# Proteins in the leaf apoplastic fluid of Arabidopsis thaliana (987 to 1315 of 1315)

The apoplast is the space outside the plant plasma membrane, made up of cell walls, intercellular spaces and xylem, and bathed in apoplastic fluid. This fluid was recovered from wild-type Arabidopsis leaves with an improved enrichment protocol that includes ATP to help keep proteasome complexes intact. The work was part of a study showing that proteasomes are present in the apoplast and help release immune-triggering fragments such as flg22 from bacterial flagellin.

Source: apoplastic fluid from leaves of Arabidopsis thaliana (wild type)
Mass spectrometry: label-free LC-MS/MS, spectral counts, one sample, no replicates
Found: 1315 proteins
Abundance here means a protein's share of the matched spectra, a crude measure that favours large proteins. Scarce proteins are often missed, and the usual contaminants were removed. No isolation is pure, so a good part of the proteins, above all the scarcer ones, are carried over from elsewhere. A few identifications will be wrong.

Glutathione gamma-glutamylcysteinyltransferase 1 (PCS1): 130 ppm; Pyrophosphate--fructose 6-phosphate 1-phosphotransferase subunit beta 2 (PFP-BETA2): 130 ppm, usual location: cytoplasm; Bifunctional UDP-glucose 4-epimerase and UDP-xylose 4-epimerase 1 (UGE1): 130 ppm, usual location: cytoplasm; Farnesyl pyrophosphate synthase 1, mitochondrial (FPS1): 130 ppm, usual location: mitochondrion and cytoplasm; AT5G05480.1: 130 ppm; Eukaryotic translation initiation factor isoform 4G-1 (EIF(ISO)4G1): 130 ppm; Methionine--tRNA ligase, cytoplasmic (At4g13780): 130 ppm, usual location: cytoplasm and cytosol; Photosystem II stability/assembly factor HCF136, chloroplastic (HCF136): 130 ppm, usual location: plastid and chloroplast; Deaminated glutathione amidase, chloroplastic/cytosolic (NLP2): 130 ppm, usual location: plastid and chloroplast; AT3G52500.1: 130 ppm; Stress-response A/B barrel domain-containing protein UP3 (UP3): 130 ppm, usual location: peroxisome; Ribonuclease 1 (RNS1): 130 ppm; Pectinesterase 1 (PME1): 130 ppm, usual location: secreted and cell wall; Glycerol-3-phosphate acyltransferase, chloroplastic (ATS1): 130 ppm, usual location: plastid and chloroplast; 2-dehydro-3-deoxyphosphooctonate aldolase 2 (KDSA2): 130 ppm, usual location: cytoplasm; Calreticulin-2 (CRT2): 130 ppm, usual location: endoplasmic reticulum; Glycerophosphodiester phosphodiesterase GDPD6 (GDPD6): 130 ppm; Trifunctional UDP-glucose 4,6-dehydratase/UDP-4-keto-6-deoxy-D-glucose 3,5-epimerase/UDP-4-keto-L-rhamnose-reductase RHM1 (RHM1): 130 ppm, usual location: cytoplasm and cytosol; UDP-glycosyltransferase 71B1 (UGT71B1): 130 ppm; Probable glucan endo-1,3-beta-glucosidase At4g16260 (At4g16260): 130 ppm, usual location: secreted; Phosphoenolpyruvate carboxykinase (ATP) 1 (PCK1): 130 ppm, usual location: cytoplasm.
At2g27680/F15K20.22 (At2g27680): 130 ppm; Pyridoxal kinase (PK): 130 ppm; Polyadenylate-binding protein 2 (PAB2): 130 ppm, usual location: cytoplasm and nucleus; 26S proteasome regulatory subunit 4 homolog B (RPT2B): 130 ppm, usual location: cytoplasm and nucleus; Pyruvate dehydrogenase E1 component subunit alpha-1, mitochondrial (E1 ALPHA): 120 ppm, usual location: mitochondrion; tubulin beta chain 3 (AT5G62700.1): 120 ppm; Heat shock 70 kDa protein 9, mitochondrial (HSP70-9): 120 ppm, usual location: mitochondrion and cytoplasm; 12-oxophytodienoate reductase 3 (OPR3): 120 ppm, usual location: peroxisome; Beta-glucosidase 26, peroxisomal (BGLU26): 120 ppm, usual location: peroxisome; Tryptophan synthase alpha chain, chloroplastic (TSA1): 120 ppm, usual location: plastid and chloroplast; 26S proteasome non-ATPase regulatory subunit 14 homolog (RPN11): 120 ppm; Plastidial pyruvate kinase 2 (PKP2): 120 ppm, usual location: plastid and chloroplast; At1g49750 (At1g49750): 120 ppm; Uncharacterized protein (At5g64250): 120 ppm; Beta-D-xylosidase 1 (BXL1): 120 ppm, usual location: secreted and extracellular space; Non-specific lipid-transfer protein 4 (LTP4): 120 ppm; FGGY carbohydrate kinase domain-containing protein (At4g30310): 120 ppm; Mitogen-activated protein kinase 4 (MPK4): 120 ppm, usual location: cytoplasm and nucleus; Small ribosomal subunit protein uS10z/uS10x (RPS20A): 120 ppm; Phenolic glucoside malonyltransferase 1 (PMAT1): 120 ppm; ATP phosphoribosyltransferase 1, chloroplastic (HISN1A): 120 ppm, usual location: plastid and chloroplast.
UDP-arabinopyranose mutase 1 (RGP1): 120 ppm, usual location: cytoplasm and cytosol; Glutamate--tRNA ligase, chloroplastic/mitochondrial (OVA3): 120 ppm, usual location: plastid and chloroplast; Nascent polypeptide-associated complex subunit alpha-like protein 2 (At3g49470): 120 ppm; Putative cysteine-rich receptor-like protein kinase At4g11521 (At4g11521): 120 ppm, usual location: secreted; L-ascorbate peroxidase T, chloroplastic (APXT): 120 ppm, usual location: plastid and chloroplast; NAD(P)-binding Rossmann-fold superfamily protein (At1g66130): 120 ppm; EG45-like domain containing protein 2 (EGC2): 120 ppm, usual location: secreted; Cysteine proteinase (At2g27420): 120 ppm; LRR receptor-like serine/threonine-protein kinase FEI 2 (FEI2): 120 ppm, usual location: cell membrane; Ribose-phosphate pyrophosphokinase 4 (PRS4): 120 ppm; Pectinesterase inhibitor 7 (PMEI7): 120 ppm, usual location: secreted and extracellular space; AT4G25150.1: 120 ppm; Aminoaldehyde dehydrogenase ALDH10A9, peroxisomal (ALDH10A9): 120 ppm, usual location: peroxisome; (thale cress) hypothetical protein (At3g49340): 120 ppm; EMBRYO DEFECTIVE 2799 (At2g39080): 120 ppm; Subtilisin-like protease SBT1.8 (SBT1.8): 120 ppm, usual location: secreted; PsbP domain-containing protein 1, chloroplastic (PPD1): 120 ppm, usual location: plastid and chloroplast; Thioredoxin H4 (TRX4): 120 ppm, usual location: cytoplasm; Small ribosomal subunit protein eS12z (RPS12A): 120 ppm; Plasmodesmata-located protein 3 (PDLP3): 120 ppm, usual location: cell membrane and cell junction; Nuclear transport factor 2B (NTF2B): 110 ppm, usual location: cytoplasm and nucleus.
UDP-D-apiose/UDP-D-xylose synthase 1 (AXS1): 110 ppm, usual location: cytoplasm; Protein SUPPRESSOR OF NPR1-1 CONSTITUTIVE 4 (LRK10L-2.6): 110 ppm, usual location: cell membrane; Proteasome subunit alpha type-6-A (PAA1): 110 ppm, usual location: cytoplasm and nucleus; Arginine--tRNA ligase, cytoplasmic (At1g66530): 110 ppm, usual location: cytoplasm and cytosol; MOSC domain-containing protein (At1g30910): 110 ppm; Probable protein phosphatase 2C 76 (At5g53140): 110 ppm; Uncharacterized protein (At1g33610): 110 ppm; Lectin-like protein At1g53070 (At1g53070): 110 ppm, usual location: secreted and extracellular space; Probable thionin-2.4 (At1g66100): 110 ppm, usual location: secreted; Large ribosomal subunit protein uL30y (RPL7B): 110 ppm; Phospholipase A1-IIdelta (At2g42690): 110 ppm, usual location: cytoplasm; LRR receptor-like serine/threonine-protein kinase RPK2 (RPK2): 110 ppm, usual location: cell membrane; Uncharacterized GPI-anchored protein At3g06035 (At3g06035): 110 ppm, usual location: cell membrane; Bifunctional inhibitor/lipid-transfer protein/seed storage 2S albumin superfamily protein (At3g22142): 110 ppm; Cyclic phosphodiesterase (At4g18930): 110 ppm, usual location: cytoplasm; L-type lectin-domain containing receptor kinase IV.1 (LECRK41): 110 ppm, usual location: membrane; Serine--tRNA ligase, chloroplastic/mitochondrial (OVA7): 110 ppm, usual location: plastid and chloroplast; Pectin acetylesterase 5 (PAE5): 110 ppm, usual location: secreted and cell wall; Anthranilate phosphoribosyltransferase, chloroplastic (PAT1): 110 ppm, usual location: plastid and chloroplast; Nudix hydrolase 6 (NUDT6): 110 ppm; Protein disulfide-isomerase like 2-1 (PDIL2-1): 110 ppm, usual location: endoplasmic reticulum.
Universal stress protein A-like protein (At3g01520): 110 ppm; Bifunctional 3-dehydroquinate dehydratase/shikimate dehydrogenase, chloroplastic (EMB3004): 110 ppm, usual location: plastid and chloroplast; beta-galactosidase (At3g54440): 110 ppm; Protein SAR DEFICIENT 4 (SARD4): 110 ppm, usual location: plastid and chloroplast; Acetyl-coenzyme A synthetase, chloroplastic/glyoxysomal (ACS): 110 ppm, usual location: plastid and chloroplast; Eukaryotic translation initiation factor isoform 4E (EIF(ISO)4E): 110 ppm; Phosphoglucan, water dikinase, chloroplastic (GWD3): 110 ppm, usual location: plastid and chloroplast; Pyruvate decarboxylase 2 (PDC2): 110 ppm; Alanine--glyoxylate aminotransferase 2 homolog 1, mitochondrial (AGT2): 110 ppm, usual location: mitochondrion; T-complex protein 1 subunit eta (CCT7): 110 ppm, usual location: cytoplasm; Isopentenyl-diphosphate Delta-isomerase I, chloroplastic (IPP1): 110 ppm, usual location: plastid and chloroplast; Bifunctional aspartokinase/homoserine dehydrogenase 1, chloroplastic (AKHSDH1): 110 ppm, usual location: plastid and chloroplast; Pantothenate kinase (At4g35360): 110 ppm; Protein YCF54, chloroplastic (YCF54): 95 ppm, usual location: plastid and chloroplast; Serine/threonine-protein phosphatase BSL2 (BSL2): 95 ppm, usual location: cytoplasm and cell membrane; NADP-dependent alkenal double bond reductase P2 (P2): 95 ppm; Protein MEMO1 (At2g25280): 95 ppm; Anthranilate phosphoribosyltransferase (At1g70570): 95 ppm; T-complex protein 1 subunit epsilon (CCT5): 95 ppm, usual location: cytoplasm; Inositol-3-phosphate synthase isozyme 1 (IPS1): 95 ppm, usual location: cytoplasm and cytosol; Thiohydroximate-O-sulfate sulfur/sulfate-lyase (nitrile-forming) NSP5 (NSP5): 95 ppm.
Glycine--tRNA ligase, chloroplastic/mitochondrial 2 (EDD1): 95 ppm, usual location: plastid and chloroplast; T-complex protein 1 subunit zeta 1 (CCT6A): 95 ppm, usual location: cytoplasm; Glutathione S-transferase U16 (GSTU16): 95 ppm, usual location: cytoplasm and cytosol; ATP-dependent Clp protease proteolytic subunit-related protein 1, chloroplastic (CLPR1): 95 ppm, usual location: plastid and chloroplast; GDSL esterase/lipase At1g28600 (At1g28600): 95 ppm, usual location: secreted; HISTIDINE TRIAD NUCLEOTIDE-BINDING 2 (At1g31160): 95 ppm; Berberine bridge enzyme-like 7 (FOX5): 95 ppm, usual location: secreted and cell wall; Large ribosomal subunit protein uL22z (RPL17A): 95 ppm; Cytosolic sulfotransferase 16 (SOT16): 95 ppm, usual location: cytoplasm; Putative chloroplast RNA binding protein (At2g35410): 95 ppm; Universal stress protein (AT3G53990.1): 95 ppm; NAP1-related protein 1 (NRP1): 95 ppm, usual location: cytoplasm and nucleus; Probable quinone oxidoreductase (At5g61510): 95 ppm; Ferritin-1, chloroplastic (FER1): 95 ppm, usual location: plastid and chloroplast; Dirigent protein 6 (DIR6): 95 ppm, usual location: secreted and extracellular space; PsbP domain-containing protein 6, chloroplastic (PPD6): 95 ppm, usual location: plastid and chloroplast; Early nodulin-like protein 17 (ENODL17): 95 ppm, usual location: cell membrane; Vacuolar-sorting receptor 1 (VSR1): 95 ppm, usual location: membrane and Golgi; Subtilisin-like protease SBT1.5 (SBT1.5): 95 ppm, usual location: secreted; Non-canonical heme oxygenase HOZ, chloroplastic (HOZ): 95 ppm, usual location: plastid and chloroplast; At2g21530 (At2g21530): 95 ppm.
Uncharacterized protein (At1g77525): 95 ppm; Phenylalanine--tRNA ligase beta subunit, cytoplasmic (At1g72550): 83 ppm, usual location: cytoplasm and cytosol; Transducin family protein / WD-40 repeat family protein (At3g18860): 83 ppm; Cysteine proteinase inhibitor 6 (CYS6): 83 ppm, usual location: secreted; Elongation factor P (EF-P) family protein (At3g08740): 83 ppm; malectin-like domain (MLD)- and leucine-rich repeat (LRR)-containing protein 3 (AT3G05990.1): 83 ppm; Ubiquitin receptor RAD23c (RAD23C): 83 ppm, usual location: nucleus and cytoplasm; Serine/threonine-protein phosphatase PP2A-3 catalytic subunit (PP2A3): 83 ppm, usual location: cytoplasm; Proline iminopeptidase (PIP): 83 ppm, usual location: cytoplasm; Flavin mononucleotide hydrolase 1, chloroplatic (FHY1): 83 ppm, usual location: plastid and chloroplast; Endoplasmin homolog (HSP90-7): 83 ppm, usual location: endoplasmic reticulum; Cysteine-rich receptor-like protein kinase 3 (CRK3): 83 ppm, usual location: membrane; Urease (URE): 83 ppm; GDSL esterase/lipase At1g54790 (At1g54790): 83 ppm, usual location: secreted; ARABIDOPSIS THALIANA TRIACYLGLYCEROL LIPASE-LIKE 1, triacylglycerol lipase-like 1 (AT1G45201.3): 83 ppm; Dihydrolipoyllysine-residue acetyltransferase component 5 of pyruvate dehydrogenase complex, chloroplastic (EMB3003): 83 ppm, usual location: plastid and chloroplast; Nuclear transport factor 2A (NTF2A): 83 ppm, usual location: cytoplasm and nucleus; Metalloendoproteinase 3-MMP (3MMP): 83 ppm, usual location: cell membrane; Probable voltage-gated potassium channel subunit beta (KAB1): 83 ppm; Plastidial pyruvate kinase 3, chloroplastic (PKP3): 83 ppm, usual location: plastid and chloroplast; Glutathione S-transferase U13 (GSTU13): 83 ppm, usual location: cytoplasm and cytosol.
Fatty-acid-binding protein 1 (FAP1): 83 ppm, usual location: plastid and chloroplast; Probable cysteine protease RDL2 (RDL2): 83 ppm; Polygalacturonase At1g48100 (At1g48100): 83 ppm, usual location: secreted and cell wall; Phosphoglycerate mutase-like protein 1 (At5g64460): 83 ppm; L-galactose dehydrogenase (LGALDH): 83 ppm; Subtilisin-like protease SBT2.6 (SBT2.6): 83 ppm, usual location: secreted; Imidazole glycerol phosphate synthase hisHF, chloroplastic (HISN4): 83 ppm, usual location: plastid and chloroplast; Phenylalanine--tRNA ligase, chloroplastic/mitochondrial (At3g58140): 83 ppm, usual location: plastid and chloroplast; PYK10-binding protein 1 (PBP1): 83 ppm, usual location: cytoplasm; Mitogen-activated protein kinase 6 (MPK6): 83 ppm, usual location: cytoplasm and nucleus; Serine/threonine-protein phosphatase 5 (PAPP5): 83 ppm, usual location: endoplasmic reticulum and nucleus; Peptidyl-prolyl cis-trans isomerase CYP18-2 (CYP18-2): 83 ppm, usual location: cytoplasm; Protein EARLY-RESPONSIVE TO DEHYDRATION 7, chloroplastic (ERD7): 83 ppm, usual location: plastid and chloroplast; Xyloglucan endotransglucosylase/hydrolase protein 4 (XTH4): 83 ppm, usual location: secreted and cell wall; ATP-dependent 6-phosphofructokinase 5, chloroplastic (PFK5): 83 ppm, usual location: plastid and chloroplast; Pyruvate dehydrogenase E1 component subunit beta-2, chloroplastic (PDH-E1 BETA): 83 ppm, usual location: plastid and chloroplast; Glucan endo-1,3-beta-glucosidase 13 (At5g56590): 83 ppm, usual location: secreted and cell wall; S-adenosyl-L-methionine-dependent methyltransferases superfamily protein (At4g29590): 83 ppm; acylphosphatase (At5g03370): 83 ppm; Valine--tRNA ligase, mitochondrial 1 (TWN2): 83 ppm, usual location: mitochondrion and cytoplasm; Small ribosomal subunit protein eS24y (RPS24B): 83 ppm.
Uncharacterized protein (At5g39080): 83 ppm; Glutamate dehydrogenase 2 (GDH2): 83 ppm, usual location: mitochondrion; Uncharacterized protein At3g19990 (At3g19990): 83 ppm; Bifunctional aspartokinase/homoserine dehydrogenase 2, chloroplastic (AKHSDH2): 83 ppm, usual location: plastid and chloroplast; Glutamine synthetase cytosolic isozyme 1-3 (GLN1-3): 83 ppm, usual location: cytoplasm; transaldolase (At1g12230): 83 ppm; Large ribosomal subunit protein uL11c (RPL11): 72 ppm, usual location: plastid and chloroplast; Heat shock 70 kDa protein 4 (HSP70-4): 72 ppm, usual location: cytoplasm and cytosol; Malate dehydrogenase 2, cytoplasmic (MDH2): 72 ppm, usual location: cytoplasm; Probable pectinesterase/pectinesterase inhibitor 64 (PME64): 72 ppm, usual location: membrane; Large ribosomal subunit protein uL4y (RPL4D): 72 ppm; (thale cress) hypothetical protein (At1g23205): 72 ppm; malectin-like domain (MLD)- and leucine-rich repeat (LRR)-containing protein 1 (AT1G25570.1): 72 ppm; SIT4 phosphatase-associated family protein (At1g30470): 72 ppm; Berberine bridge enzyme-like 10 (At1g30720): 72 ppm, usual location: secreted and cell wall; Cysteine protease XCP1 (XCP1): 72 ppm, usual location: vacuole and cell membrane; Ribulose-phosphate 3-epimerase (At1g63290): 72 ppm; ATP-dependent Clp protease proteolytic subunit 3, chloroplastic (CLPP3): 72 ppm, usual location: plastid and chloroplast; Peroxidase 12 (PER12): 72 ppm, usual location: secreted and vacuole; Thiosulfate/3-mercaptopyruvate sulfurtransferase 1, mitochondrial (STR1): 72 ppm, usual location: mitochondrion; Cell division protein FtsZ homolog 2-1, chloroplastic (FTSZ2-1): 72 ppm, usual location: plastid and chloroplast.
Large ribosomal subunit protein eL36z (RPL36A): 72 ppm; Aquaporin PIP1-2 (PIP1-2): 72 ppm, usual location: cell membrane; AT3G28290.1: 72 ppm; Protein BOLA4, chloroplastic/mitochondrial (BOLA4): 72 ppm, usual location: plastid and chloroplast; Ras-related protein RABA2c (RABA2C): 72 ppm, usual location: endosome membrane and Golgi; Protein EDS1 (EDS1): 72 ppm, usual location: nucleus and cytoplasm; Gamma-glutamyl peptidase 1 (GGP1): 72 ppm, usual location: cytoplasm and cytosol; D-3-phosphoglycerate dehydrogenase 1, chloroplastic (PGDH1): 72 ppm, usual location: plastid and chloroplast; Importin subunit beta-1 (KPNB1): 72 ppm, usual location: cytoplasm and nucleus; EMBRYO DEFECTIVE 2734, (karyopherin enabling the transport of the cytoplasmic HYL1 (AT5G19820.1): 72 ppm; Farnesoic acid carboxyl-O-methyltransferase (FAMT): 72 ppm; 4-hydroxy-tetrahydrodipicolinate synthase 2, chloroplastic (DHDPS2): 72 ppm, usual location: plastid and chloroplast; (thale cress) hypothetical protein (At2g44310): 72 ppm; UDP-glycosyltransferase 74B1 (UGT74B1): 72 ppm; Prolyl endopeptidase (At1g76140): 72 ppm; NAD-dependent malic enzyme 1, mitochondrial (NAD-ME1): 72 ppm, usual location: mitochondrion; MGS-like domain-containing protein (At2g35040): 72 ppm; Pathogenesis-related thaumatin superfamily protein (At1g20030): 72 ppm; Small ribosomal subunit protein eS19z (RPS19A): 72 ppm; T-complex protein 1 subunit theta (CCT8): 72 ppm, usual location: cytoplasm; Probable pectinesterase/pectinesterase inhibitor 25 (PME25): 72 ppm, usual location: secreted and cell wall.
Leucine-rich repeat-containing N-terminal plant-type domain-containing protein (At3g20820): 72 ppm; Mannosyl-oligosaccharide 1,2-alpha-mannosidase MNS2 (MNS2): 72 ppm, usual location: Golgi; Peptidyl-prolyl cis-trans isomerase CYP28, chloroplastic (CYP28): 72 ppm, usual location: plastid and chloroplast; non-specific serine/threonine protein kinase (At1g51790): 72 ppm; Ubiquitin domain-containing protein DSK2b (DSK2B): 72 ppm, usual location: nucleus and cytoplasm; 26S proteasome regulatory subunit 6B homolog (RPT3): 72 ppm, usual location: cytoplasm and nucleus; AT5G56350.1: 72 ppm; Berberine bridge enzyme-like 4 (FOX2): 72 ppm, usual location: secreted and cell wall; Strigolactone esterase D14 (D14): 60 ppm, usual location: cytoplasm and nucleus; DJ-1 protein homolog E (DJ1E): 60 ppm; Serine carboxypeptidase-like 26 (SCPL26): 60 ppm, usual location: secreted; Uroporphyrinogen-III synthase, chloroplastic (UROS): 60 ppm, usual location: plastid and chloroplast; Methylmalonate-semialdehyde dehydrogenase [acylating], mitochondrial (ALDH6B2): 60 ppm, usual location: mitochondrion; GDSL esterase/lipase At2g04570 (At2g04570): 60 ppm, usual location: secreted; NADP-dependent oxidoreductase domain-containing protein (At1g59960): 60 ppm; Small ribosomal subunit protein uS5x (RPS2C): 60 ppm; ATP-dependent Clp protease ATP-binding subunit CLPT2, chloroplastic (CLPT2): 60 ppm, usual location: plastid and chloroplast; Ferredoxin--NADP reductase, root isozyme 2, chloroplastic (RFNR2): 60 ppm, usual location: plastid and chloroplast; biotin/lipoyl attachment domain containing 1, BCCP-Like Protein 3 (At3g56130): 60 ppm; Copper transport protein CCH (CCH): 60 ppm; Translocase of chloroplast 159, chloroplastic (TOC159): 60 ppm, usual location: plastid and chloroplast.
UDP-glycosyltransferase 75D1 (UGT75D1): 60 ppm; Pyridoxal phosphate homeostasis protein (At4g26860): 60 ppm; Folylpolyglutamate synthase (FPGS1): 60 ppm, usual location: plastid and chloroplast; Ribonuclease TUDOR 1 (TSN1): 60 ppm, usual location: cytoplasm and cytoplasmic granule; FAD-binding domain-containing protein (At5g11330): 60 ppm; Flavonol 3-O-glucosyltransferase (UGT78D2): 60 ppm; Uncharacterized protein (At5g24460): 60 ppm; Threonine--tRNA ligase, mitochondrial 1 (THRRS): 60 ppm, usual location: mitochondrion and cytoplasm; Photosystem I iron-sulfur center (psaC): 60 ppm, usual location: plastid and chloroplast; Patellin-4 (PATL4): 60 ppm, usual location: membrane and cytoplasm; Bifunctional L-3-cyanoalanine synthase/cysteine synthase D1 (CYSD1): 60 ppm, usual location: cytoplasm; 50S ribosomal protein L34 (At1g29040): 60 ppm; At3g17770 (At3g17770): 60 ppm; Probable hydroxyacylglutathione hydrolase 2, chloroplastic (GLX2-4): 60 ppm, usual location: plastid and chloroplast; AT5G55460.1: 60 ppm; Cold shock protein 1 (CSP1): 60 ppm, usual location: nucleus and cytoplasm; prolyl aminopeptidase 2 (AT3G61540.1): 60 ppm; Ferredoxin-dependent glutamate synthase 2, chloroplastic (GLU2): 60 ppm, usual location: plastid and chloroplast; Gamma-glutamylcyclotransferase 2-3 (GGCT2;3): 60 ppm, usual location: cytoplasm; Serine carboxypeptidase-like 11 (SCPL11): 60 ppm, usual location: secreted; Vacuolar-sorting receptor 4 (VSR4): 60 ppm, usual location: membrane and Golgi.
actin 3 (AT3G53750.1): 60 ppm; Ribulose bisphosphate carboxylase large chain, catalytic domain-containing protein (At2g07732): 60 ppm; PLAT domain-containing protein 1 (PLAT1): 60 ppm, usual location: endoplasmic reticulum and plastid; Heterodimeric geranylgeranyl pyrophosphate synthase small subunit, chloroplastic (GGR): 48 ppm, usual location: plastid and chloroplast; DJ-1 protein homolog F (DJ1F): 48 ppm; At3g13800 (At3g13800): 48 ppm; Importin beta-like SAD2 homolog (At3g59020): 48 ppm, usual location: cytoplasm and nucleus; Putative 3'(2'),5'-bisphosphate nucleotidase, mitochondrial (At4g05090): 48 ppm, usual location: mitochondrion; AT4G20760.2: 48 ppm; Xaa-Pro dipeptidase (At4g29490): 48 ppm; Calcium-dependent protein kinase 5 (CPK5): 48 ppm, usual location: membrane; NDR1/HIN1-like protein 3 (NHL3): 48 ppm, usual location: cell membrane; NAD(P)H-quinone oxidoreductase subunit H, chloroplastic (ndhH): 48 ppm, usual location: plastid and chloroplast; Maf-like protein (At5g66550): 48 ppm; Phosphoesterase (At5g58200): 48 ppm; Probable xyloglucan endotransglucosylase/hydrolase protein 25 (XTH25): 48 ppm, usual location: secreted and cell wall; (DL)-glycerol-3-phosphatase 2 (GPP2): 48 ppm, usual location: cytoplasm; Probable prolyl 4-hydroxylase 4 (P4H4): 48 ppm, usual location: endoplasmic reticulum; 26S proteasome non-ATPase regulatory subunit 7 homolog A (RPN8A): 48 ppm; Disease resistance family protein / LRR family protein (At2g34930): 48 ppm; Protease Do-like 2, chloroplastic (DEGP2): 48 ppm, usual location: plastid and chloroplast.
Phosphoethanolamine N-methyltransferase 2 (NMT2): 48 ppm, usual location: cytoplasm; Vesicle-associated membrane protein 722 (VAMP722): 48 ppm, usual location: cell membrane and early endosome membrane; LysM domain-containing GPI-anchored protein 3 (LYM3): 48 ppm, usual location: cell membrane; SKP1-like protein 1A (SKP1A): 48 ppm, usual location: nucleus and cytoplasm; Peptidyl-prolyl cis-trans isomerase CYP20-1 (CYP20-1): 48 ppm, usual location: endoplasmic reticulum and secreted; Amidophosphoribosyltransferase 2, chloroplastic (ASE2): 48 ppm, usual location: plastid and chloroplast; soluble epoxide hydrolase (At3g51000): 48 ppm; Exportin-2 (CAS): 48 ppm, usual location: cytoplasm and nucleus; Enoyl-[acyl-carrier-protein] reductase, mitochondrial (At3g45770): 48 ppm, usual location: mitochondrion; Probable gamma-glutamyl hydrolase 3 (GGH3): 48 ppm, usual location: vacuole and secreted; Cysteine synthase, mitochondrial (OASC): 48 ppm, usual location: mitochondrion; 26S proteasome regulatory subunit 8 homolog A (RPT6A): 48 ppm, usual location: cytoplasm and nucleus; Alpha-amylase 3, chloroplastic (AMY3): 48 ppm, usual location: plastid and chloroplast; KONJAC 1 (AT1G74910.2): 48 ppm; Glucose-6-phosphate 1-dehydrogenase 5, cytoplasmic (G6PD5): 36 ppm, usual location: cytoplasm and cytosol; Glutathione S-transferase U27 (GSTU27): 36 ppm, usual location: cytoplasm and cytosol; Protein ECERIFERUM 2 (CER2): 36 ppm, usual location: endoplasmic reticulum and nucleus; (thale cress) hypothetical protein (At3g51580): 36 ppm; Aquaporin PIP2-1 (PIP2-1): 36 ppm, usual location: cell membrane; At4g01897 (At4g01897): 36 ppm; Chaperonin-like RBCX protein 1, chloroplastic (RBCX1): 36 ppm, usual location: plastid and chloroplast.
EXPRESSED IN: 23 plant structures (AT4G17100.2): 36 ppm; Large ribosomal subunit protein eL32z (RPL32A): 36 ppm; Berberine bridge enzyme-like 27 (At5g44410): 36 ppm, usual location: secreted and cell wall; ATP-dependent 6-phosphofructokinase 3 (PFK3): 36 ppm, usual location: cytoplasm; AIG2-like protein C (AIG2LC): 36 ppm; Aspartate--tRNA ligase, chloroplastic/mitochondrial (At4g33760): 36 ppm, usual location: plastid and chloroplast; 4-hydroxy-3-methylbut-2-enyl diphosphate reductase, chloroplastic (ISPH): 36 ppm, usual location: plastid and chloroplast; Peroxidase 52 (PER52): 36 ppm, usual location: secreted; Probable inactive receptor kinase At5g16590 (At5g16590): 36 ppm, usual location: cell membrane; Superoxide dismutase [Fe] 3, chloroplastic (FSD3): 36 ppm, usual location: plastid and chloroplast; Expansin-A13 (EXPA13): 36 ppm, usual location: secreted and cell wall; Valine--tRNA ligase, chloroplastic/mitochondrial 2 (EMB2247): 36 ppm, usual location: plastid and chloroplast; Large ribosomal subunit protein eL43z (RPL37AB): 36 ppm; Villin-4 (VLN4): 36 ppm, usual location: cytoplasm and cytoskeleton; Tryptophan--tRNA ligase, chloroplastic/mitochondrial (OVA4): 36 ppm, usual location: plastid and chloroplast; At1g21440 (At1g21440): 36 ppm; Ras-related protein RABH1b (RABH1B): 36 ppm, usual location: Golgi and cytoplasm; Probable nucleoredoxin 1 (At1g60420): 36 ppm; Leucine--tRNA ligase, chloroplastic/mitochondrial (EMB2369): 36 ppm, usual location: plastid and chloroplast; Adenylosuccinate lyase (At1g36280): 36 ppm; Large ribosomal subunit protein eL19x (RPL19A): 36 ppm.
Acyl-coenzyme A oxidase 3, peroxisomal (ACX3): 36 ppm, usual location: peroxisome; xylem bark cysteine peptidase 3 (AT1G09850.1): 36 ppm; ATP-dependent Clp protease proteolytic subunit 6, chloroplastic (CLPP6): 36 ppm, usual location: plastid and chloroplast; Cytochrome c-1 (CYTC-1): 36 ppm, usual location: mitochondrion; unknown protein. (At2g21385): 36 ppm; Large ribosomal subunit protein uL16y (RPL10B): 36 ppm; Flavonol-3-O-rhamnosyltransferase (UGT78D1): 36 ppm; Phytochrome-associated serine/threonine-protein phosphatase 1 (FYPP1): 36 ppm, usual location: cytoplasm; Inactive GDSL esterase/lipase-like protein 23 (GLL23): 36 ppm, usual location: endoplasmic reticulum; Inactive GDSL esterase/lipase-like protein 25 (MVP1): 36 ppm, usual location: vacuole and endoplasmic reticulum; 26S proteasome non-ATPase regulatory subunit 8 homolog A (RPN12A): 36 ppm; 3-oxoacyl-[acyl-carrier-protein] synthase II, chloroplastic (KAS2): 36 ppm, usual location: plastid and chloroplast; Leucine-rich repeat (LRR) family protein (At2g15320): 36 ppm; Beta-ureidopropionase (PYD3): 36 ppm, usual location: cytoplasm.